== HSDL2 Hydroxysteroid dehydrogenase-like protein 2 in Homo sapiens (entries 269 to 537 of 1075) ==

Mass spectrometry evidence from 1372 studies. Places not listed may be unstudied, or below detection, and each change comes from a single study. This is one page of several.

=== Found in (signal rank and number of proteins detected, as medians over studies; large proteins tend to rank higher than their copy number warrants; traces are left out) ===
alveolar type 2 epithelial cells	no. 820 of 2600 (1 study)
hippocampus	no. 1000 of 4200 (3 studies, 750 to 3400)
1BR3-hTERT cells	no. 1400 of 7400 (1 study)
AML cells	no. 1200 of 5800 (4 studies, 1000 to 2100)
AsPC-1 cells	no. 1000 of 4000 (3 studies, 920 to 1400)
epithelial cells	no. 870 of 2900 (1 study)
luminal progenitor cells	no. 1200 of 5800 (1 study)
testis	no. 1000 of 3900 (2 studies, 850 to 1200)
mesangial cells	no. 1400 of 6800 (1 study)
DAOY cells	no. 1300 of 5900 (2 studies, 1200 to 1300)
CD4+CCR6+ T cells	no. 1200 of 5000 (1 study)
NUGC cells	no. 780 of 2200 (1 study)
glioblastoma cells	no. 1000 of 3600 (7 studies, 730 to 2400)
colon organoids	no. 960 of 3300 (3 studies, 660 to 1300)
SK-MEL-28 cells	no. 1700 of 11000 (1 study)
MKN45 cells	no. 820 of 2400 (1 study)
HEK293A cells	no. 1100 of 4400 (1 study)
MRC-5 cells (Homo sapiens with Simian adenovirus Y25 with Severe acute respiratory syndrome coronavirus 2)	no. 1300 of 5900 (1 study)
TEX cells	no. 1400 of 6800 (1 study)
exocrine pancreas	no. 1300 of 5800 (2 studies, 1200 to 1400)
MDA-MB-231 cells	no. 1100 of 4500 (37 studies, middle half 980 to 1300)
jejunal enteroids	no. 1400 of 6700 (1 study)
placental villi (Homo sapiens with Zika virus)	no. 960 of 3200 (1 study)
peripheral blood mononuclear cells	no. 1300 of 5900 (5 studies, 620 to 1900)
esophagus	no. 1200 of 4600 (4 studies, 910 to 2600)
LGG275 astrocytoma cells	no. 1200 of 5300 (1 study)
pancreatic tumor	no. 1600 of 8200 (2 studies, 1400 to 1700)
high-grade glioma	no. 1000 of 3500 (2 studies, 870 to 1100)
telencephalic organoids	no. 1300 of 5900 (1 study)
brain	no. 1200 of 4900 (4 studies, 880 to 1500)
AC16 cells (Homo sapiens with Severe acute respiratory syndrome coronavirus 2)	no. 1100 of 4400 (1 study)
MRC-5 cells	no. 1300 of 5900 (1 study)
EBC-1 cells	no. 1200 of 5000 (2 studies, 1100 to 1300)
293T cells (Homo sapiens with Severe acute respiratory syndrome coronavirus 2)	no. 1500 of 7600 (1 study)
pancreatic β-like cell spheroids	no. 840 of 2400 (1 study)
white matter	no. 880 of 2600 (5 studies, 690 to 1000)
HMC3 cells	no. 1600 of 8100 (2 studies, 1400 to 1700)
A549 cells	no. 1400 of 6200 (30 studies, middle half 960 to 1500)
sensorimotor cortex	no. 980 of 3200 (1 study)
middle temporal gyrus	no. 990 of 3200 (1 study)
NCI-H1975 cells	no. 1300 of 5500 (2 studies, 1100 to 1500)
glioma stem cells	no. 1500 of 7000 (3 studies, 840 to 1700)
head and neck squamous cell carcinoma tumor	no. 1700 of 9200 (1 study)
choroid plexus organoids	no. 1400 of 6300 (1 study)
ovarian carcinoma	no. 1200 of 4400 (1 study)
nasal epithelium ALI culture	no. 1200 of 4300 (1 study)
AML blasts	no. 1300 of 5800 (2 studies, 1300 to 1400)
OVCAR-3 cells	no. 1600 of 8700 (2 studies, 710 to 2600)
neuroepithelial stem cells	no. 1000 of 3200 (1 study)
occipital cortex	no. 1100 of 3800 (1 study)
cerebellar cortex	no. 680 of 1500 (1 study)
OV81.2 cells	no. 1500 of 7200 (1 study)
chronic lymphocytic leukemia cells	no. 1100 of 3800 (3 studies, 980 to 1600)
monocyte-derived mature dendritic cells	no. 1100 of 3900 (1 study)
thyroid gland	no. 1100 of 4000 (3 studies, 56 to 1900)
CHLA-266 cells	no. 930 of 2700 (1 study)
craniopharyngioma	no. 1100 of 3600 (1 study)
HEK293T cells	no. 1300 of 5400 (44 studies, middle half 970 to 1600)
monocyte-derived mature dendritic cells (Homo sapiens with Human alphaherpesvirus 1)	no. 1100 of 3900 (1 study)
MIA PaCa-2 cells	no. 1300 of 5100 (13 studies, middle half 920 to 1400)
pancreatic stroma	no. 800 of 2000 (1 study)
monocyte-derived mature dendritic cells (Homo sapiens with Human alphaherpesvirus 2)	no. 1100 of 3900 (1 study)
RMG-1 cells	no. 910 of 2500 (1 study)
lung	no. 1100 of 4000 (8 studies, middle half 870 to 1300)
osteosarcoma cells	no. 1500 of 7100 (1 study)
mitral valve	no. 980 of 3000 (1 study)
blood neutrophils	no. 1100 of 3800 (9 studies, middle half 1000 to 1300)
HMy2.C1R cells	no. 1600 of 7700 (1 study)
epithelium overlying fibroblastic foci	no. 910 of 2500 (1 study)
A549 cells (Homo sapiens with Influenza B virus)	no. 1300 of 5300 (1 study)
nasal epithelium ALI culture (Homo sapiens with Severe acute respiratory syndrome coronavirus 2)	no. 1200 of 4300 (1 study)
NALM-6 cells	no. 1600 of 8100 (1 study)
paraganglioma	no. 1100 of 3500 (1 study)
22Rv1 cells	no. 1300 of 5100 (9 studies, middle half 730 to 1800)
amygdala	no. 760 of 1700 (1 study)
hCMEC/D3 cells	no. 1400 of 5500 (2 studies, 1000 to 1700)
RT-112 cells	no. 930 of 2600 (2 studies, 730 to 1100)
MEL202 R625G-DEG cells	no. 1600 of 7900 (1 study)
glomeruli	no. 1200 of 4000 (2 studies, 1100 to 1200)
NCM460 cells	no. 680 of 1300 (1 study)
tumor-associated macrophages	no. 1300 of 4700 (2 studies, 1100 to 1400)
NCI-H292 cells	no. 840 of 2000 (1 study)
osteoblasts	no. 1600 of 7100 (1 study)
CD8+ CAR-T cells	no. 1500 of 6400 (1 study)
cerebellum	no. 1100 of 3700 (5 studies, 920 to 1400)
NLF cells	no. 1100 of 3600 (1 study)
T-ALL cells	no. 1300 of 4800 (2 studies, 870 to 1700)
astrocytes	no. 1300 of 4800 (2 studies, 950 to 1700)
A549 cells (Homo sapiens with Severe acute respiratory syndrome coronavirus 2)	no. 1200 of 4100 (4 studies, 1000 to 1500)
dermal fibroblasts	no. 1400 of 5700 (9 studies, middle half 1400 to 2000)
CuFi-5 cells	no. 1100 of 3700 (1 study)
hippocampal graft (Homo sapiens with Mus musculus)	no. 1700 of 7600 (1 study)
temporal cortex	no. 1300 of 4800 (2 studies, 1200 to 1500)
MDA-MB-468 cells	no. 1400 of 5600 (5 studies, 900 to 2100)
BPH1 cells	no. 760 of 1600 (1 study)
PC-3 cells	no. 1500 of 6400 (9 studies, middle half 1300 to 2000)
anterior lens capsule	no. 1400 of 5500 (1 study)
NCI-H1568 cells	no. 1600 of 7200 (1 study)
placental villi	no. 1100 of 3200 (1 study)
breast tumor	no. 1200 of 4100 (7 studies, 480 to 1800)
SW480 cells	no. 1600 of 6900 (7 studies, 510 to 1900)
DLD-1 cells	no. 1200 of 3800 (9 studies, middle half 800 to 1200)
LM3 cells	no. 1400 of 5300 (1 study)
HEK293 cells	no. 1500 of 6000 (47 studies, middle half 1100 to 1900)
sperm	no. 1400 of 5000 (5 studies, 1300 to 2100)
sputum	no. 980 of 2600 (1 study)
lung tumor	no. 1300 of 4700 (5 studies, 1000 to 1600)
naive B cells	no. 1100 of 3300 (2 studies, 620 to 1600)
MKN cells	no. 920 of 2200 (1 study)
iPSC-derived endothelial cells	no. 1600 of 6700 (1 study)
monocytes	no. 1000 of 2800 (3 studies, 680 to 1500)
MD55A3 cells	no. 1700 of 7700 (1 study)
SW620 cells	no. 1600 of 6500 (5 studies, 620 to 1700)
carotid artery	no. 910 of 2200 (1 study)
bone marrow reticulocytes	no. 810 of 1700 (1 study)
H441 cells	no. 1700 of 7600 (3 studies, 1200 to 3000)
prostate cancer organoids	no. 1600 of 7100 (1 study)
H4 cells	no. 1400 of 5100 (1 study)
cultured adipocytes	no. 1500 of 6000 (1 study)
Huh-7 Lunet cells	no. 1000 of 2700 (1 study)
iPSC-derived macrophages	no. 1300 of 4500 (4 studies, 850 to 1400)
A375 cells	no. 1500 of 6000 (13 studies, middle half 1400 to 1700)
A549-ACE2 cells (Homo sapiens with Severe acute respiratory syndrome coronavirus 2)	no. 1500 of 5700 (3 studies, 780 to 1700)
gastric tumor stroma	no. 780 of 1500 (1 study)
SW480 and SW620 cells	no. 1200 of 3700 (1 study)
peripheral blood leukocytes	no. 1300 of 4100 (1 study)
A549-ACE2 cells	no. 1500 of 5700 (3 studies, 770 to 1800)
myospheres	no. 990 of 2500 (1 study)
trophoblast stem cells	no. 1400 of 5200 (2 studies, 1400 to 1500)
prostate tumor orthograft (Homo sapiens with Mus musculus)	no. 1100 of 3000 (1 study)
ascending colon	no. 950 of 2300 (1 study)
lung alveoli	no. 820 of 1700 (1 study)
pancreatic stellate cells	no. 1300 of 4200 (1 study)
HBEC3-KT cells	no. 1400 of 4600 (1 study)
HPAC cells	no. 990 of 2400 (3 studies, 800 to 1100)
MelJuSo cells	no. 1400 of 5000 (2 studies, 1200 to 1600)
neural progenitor cells	no. 1600 of 6500 (4 studies, 1100 to 3300)
motor cortex	no. 1100 of 3000 (1 study)
Huh7 cells (Homo sapiens with Dengue virus)	no. 870 of 1800 (1 study)
RPE1 cells	no. 1100 of 3000 (5 studies, 930 to 2100)
MDA-MB-415 cells	no. 1300 of 4000 (1 study)
THP-1 macrophages	no. 1400 of 4800 (8 studies, middle half 1300 to 1900)
MDA-MB-436 cells	no. 830 of 1600 (1 study)
WPMY-1 cells	no. 1100 of 3100 (1 study)
iPSC-derived myoblasts	no. 1600 of 5700 (1 study)
H1792 cells	no. 1100 of 2900 (1 study)
MM.1S cells	no. 1500 of 5600 (8 studies, middle half 1000 to 1800)
OVCAR-8 cells	no. 1600 of 6300 (2 studies, 1300 to 1900)
amniotic fluid cells	no. 1100 of 2700 (1 study)
rectal cancer	no. 1300 of 4000 (1 study)
adipose tissue mast cells	no. 1100 of 3000 (1 study)
IMR-90 cells	no. 1800 of 7500 (1 study)
HAP1 cells	no. 1800 of 7000 (12 studies, middle half 1400 to 2000)
epidermis	no. 1000 of 2400 (2 studies, 810 to 1300)
neural stem cells	no. 1900 of 8400 (2 studies, 1700 to 2200)
Huh7 cells (Homo sapiens with Poliovirus)	no. 880 of 1800 (1 study)
organotypic epidermis	no. 1700 of 6700 (1 study)
U251 cells	no. 1500 of 5400 (3 studies, 1000 to 2500)
TT cells	no. 1900 of 8100 (1 study)
endothelial colony forming cells	no. 1900 of 8300 (1 study)
Huh7 xenograft tumor (Homo sapiens with Mus musculus)	no. 1400 of 4400 (1 study)
pancreatic duct-like organoids	no. 1500 of 5200 (2 studies, 690 to 2300)
ALL-SIL cells	no. 1200 of 3300 (1 study)
glioblastoma tumor	no. 1200 of 3100 (1 study)
breast cell lines	no. 1000 of 2300 (1 study)
alveoli	no. 790 of 1400 (1 study)
K562 cells	no. 1700 of 6000 (22 studies, middle half 1300 to 2000)
mesenchymal stem cells	no. 1500 of 4800 (4 studies, 1100 to 1900)
ARPE-19 cells	no. 1700 of 6600 (2 studies, 1500 to 2000)
LM2 cells	no. 1800 of 7400 (1 study)
stratum corneum	no. 1300 of 3500 (1 study)
MOLT-4 cells	no. 1600 of 5600 (2 studies, 1400 to 1800)
H460 cells	no. 1500 of 4800 (2 studies, 1300 to 1600)
hTERT RPE-1 cells	no. 1800 of 7100 (3 studies, 880 to 2100)
neutrophils	no. 1200 of 2900 (5 studies, 780 to 1500)
MCF10A cells	no. 1600 of 5600 (9 studies, middle half 1300 to 2100)
PC-3 and PC-3M cells	no. 1100 of 2600 (1 study)
giant cell tumor of bone cells	no. 1800 of 7000 (1 study)
SK-N-SH cells	no. 1200 of 3300 (1 study)
epidermal keratinocytes	no. 1300 of 3400 (2 studies, 940 to 1600)
pleura	no. 1600 of 5500 (1 study)
keratinocytes	no. 1400 of 4100 (6 studies, 850 to 1700)
Mono-Mac-6 cells	no. 1700 of 6000 (1 study)
WI-38 cells	no. 1100 of 2500 (1 study)
KURAMOCHI cells	no. 1600 of 5100 (1 study)
cerebral organoids	no. 1600 of 5400 (9 studies, middle half 1400 to 1600)
THP-1 cells (Homo sapiens with Semliki Forest virus)	no. 1500 of 4900 (1 study)
HFF-1 cells (Homo sapiens with Human betaherpesvirus 5)	no. 1600 of 5100 (1 study)
U-87 MG cells	no. 1900 of 7400 (3 studies, 1400 to 2000)
GAMG cells	no. 1800 of 7000 (2 studies, 1500 to 2200)
placenta barrier model	no. 1900 of 7000 (1 study)
dentate gyrus	no. 1500 of 4900 (1 study)
metastatic tumor	no. 1000 of 2100 (1 study)
oral squamous cell carcinoma tissue	no. 920 of 1700 (1 study)
lung adenocarcinoma cells	no. 1900 of 7100 (2 studies, 1800 to 2000)
midbrain organoids	no. 1500 of 4400 (2 studies, 1300 to 1700)
T24 cells	no. 1500 of 4400 (4 studies, 790 to 1600)
NCI-H838 cells	no. 1300 of 3100 (1 study)
JSQ-3 cells	no. 1300 of 3300 (1 study)
SW1463 cells	no. 2100 of 8600 (1 study)
HSC-6 cells	no. 1300 of 3200 (1 study)
SEM cells	no. 2000 of 8100 (1 study)
bronchial epithelial cells	no. 1500 of 4600 (2 studies, 1200 to 1900)
RD cells (Homo sapiens with Enterovirus A71)	no. 1200 of 2600 (1 study)
HLE-B3 cells	no. 1500 of 4600 (1 study)
92-1 cells	no. 1200 of 2900 (1 study)
thyroid	no. 1000 of 1900 (3 studies, 670 to 1200)
T-REx-293 cells	no. 1900 of 7100 (2 studies, 1700 to 2100)
Huh7 cells (Homo sapiens with Zika virus)	no. 980 of 1800 (1 study)
U2OS cells	no. 1600 of 5000 (19 studies, middle half 1300 to 1700)
limbal epithelial stem cells	no. 1500 of 4100 (1 study)
brain organoids (Homo sapiens with Oropouche virus)	no. 1700 of 5200 (1 study)
melanoma	no. 2000 of 7300 (3 studies, 1800 to 2600)
bone marrow mesenchymal stromal cells	no. 1600 of 4800 (2 studies, 1300 to 1900)
LP-1 cells	no. 2100 of 8100 (1 study)
Capan-2 cells	no. 1100 of 2400 (3 studies, 1000 to 1200)
pelvis	no. 1700 of 5400 (1 study)
Expi293F cells	no. 1300 of 3400 (1 study)
SD-1 cells	no. 1700 of 5700 (1 study)
SNU-387 cells	no. 1800 of 6300 (2 studies, 1100 to 2500)
A549-ACE2 cells (Homo sapiens with Severe acute respiratory syndrome-related coronavirus)	no. 1700 of 5700 (1 study)
HFF cells infected with parasites (Toxoplasma gondii with Homo sapiens)	no. 1500 of 4000 (1 study)
N/TERT keratinocytes	no. 1600 of 4700 (1 study)
A431 cells	no. 2100 of 7900 (3 studies, 670 to 2300)
CD34+ bone marrow cells	no. 1500 of 4100 (1 study)
JHOC-5 cells	no. 1900 of 6900 (2 studies, 1800 to 2100)
pancreatic cancer cell lines	no. 1400 of 3500 (1 study)
MCF-7 cells	no. 1600 of 4600 (30 studies, middle half 1100 to 2000)
terminal ileum	no. 910 of 1500 (1 study)
HUVEC-CS cells	no. 1800 of 5900 (1 study)
microglia	no. 2000 of 7200 (1 study)
dermal microvascular endothelial cells	no. 1900 of 6700 (2 studies, 1200 to 2700)
embryonic stem cells	no. 2000 of 7200 (5 studies, 1700 to 2500)
liver sinusoidal endothelial cells	no. 1900 of 6800 (1 study)
HMEC-1 cells	no. 1400 of 3300 (1 study)
SIG-M5 cells	no. 1800 of 5800 (1 study)
A431/CCKBR cells	no. 1400 of 3500 (1 study)
skeletal muscle myotubes	no. 1400 of 3400 (2 studies, 990 to 1800)
Panc-1 cells	no. 1800 of 5900 (7 studies, 470 to 2800)
786-O cells	no. 1100 of 2200 (1 study)
SNU-C5 cells (Homo sapiens with Escherichia coli)	no. 2300 of 9100 (1 study)
mature monocyte-derived dendritic cells (Homo sapiens with human herpesvirus 2)	no. 1500 of 3800 (1 study)
metastatic pancreatic ductal adenocarcinoma tumor	no. 2000 of 7000 (1 study)
SK-MEL-2 cells	no. 1900 of 6600 (1 study)
293T cells	no. 1700 of 5400 (2 studies, 1400 to 2100)
U1 cells (Homo sapiens with Human immunodeficiency virus 1)	no. 1900 of 6400 (1 study)
monocyte-derived macrophages	no. 1600 of 4300 (9 studies, middle half 1300 to 2100)
olfactory neuroepithelial cells	no. 1300 of 2900 (1 study)
HFF-1 cells	no. 1600 of 4700 (4 studies, 1300 to 2300)
CD4+ T cells	no. 2100 of 7700 (2 studies, 1400 to 2800)
SK-N-SH cells (Homo sapiens with West Nile virus)	no. 1400 of 3200 (1 study)
SK-N-SH cells (Homo sapiens with Japanese encephalitis virus)	no. 1400 of 3200 (1 study)
A375R cells	no. 1800 of 5600 (1 study)
kidney tubular epithelial cells	no. 2300 of 9200 (1 study)
AGS cells	no. 1700 of 5300 (3 studies, 1700 to 1900)
KG-1 cells	no. 1900 of 6000 (1 study)
IGROV1 cells	no. 1700 of 5200 (1 study)
CD3+ T cells	no. 1300 of 3100 (1 study)
aortic endothelial cells	no. 1900 of 6100 (2 studies, 1200 to 2600)
HK-2 cells (Homo sapiens with Severe acute respiratory syndrome coronavirus 2)	no. 1600 of 4300 (1 study)
DU145 cells	no. 1900 of 6200 (2 studies)
colorectal tumor	no. 1500 of 4000 (5 studies, 1100 to 1600)
OCI cells	no. 1300 of 2900 (1 study)
1411H cells	no. 1100 of 2100 (1 study)
memory T cells	no. 1800 of 5500 (1 study)
proximal colon	no. 970 of 1600 (1 study)
bronchial epithelial cells (Homo sapiens with Severe acute respiratory syndrome coronavirus 2)	no. 1800 of 5400 (1 study)
cholangiocytes	no. 2100 of 7500 (1 study)
3D bone model	no. 1400 of 3300 (1 study)